Ribosomal protein L15 (RPL15) in Gallus gallus

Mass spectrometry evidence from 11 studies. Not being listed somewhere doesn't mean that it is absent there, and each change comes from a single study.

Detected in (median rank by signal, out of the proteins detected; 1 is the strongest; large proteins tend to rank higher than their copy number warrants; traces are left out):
* chondrogenic micromass culture: #120 of 5900 (1 study)
* brain: #320 of 6300 (1 study)
* liver: #260 of 3300 (2 studies, 210 to 310)
* midbrain: #380 of 5800 (1 study)
* DT40 cells: #390 of 5100 (2 studies, 180 to 600)
* skeletal muscle: #220 of 1000 (1 study)
* bursa of Fabricius (Gallus gallus with Reticuloendotheliosis virus): #600 of 5600 (1 study)
* embryonic fibroblasts: #530 of 2300 (1 study)
* breast muscle: #560 of 1300 (1 study)

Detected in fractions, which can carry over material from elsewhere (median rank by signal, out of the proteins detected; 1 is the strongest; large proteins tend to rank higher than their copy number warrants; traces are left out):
* DT40 cells, chromatin: #460 of 4200 (1 study)

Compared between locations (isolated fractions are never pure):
* Gallus gallus embryo cells; migrasomes (collagen) vs cell body: 2.5× higher (n=3)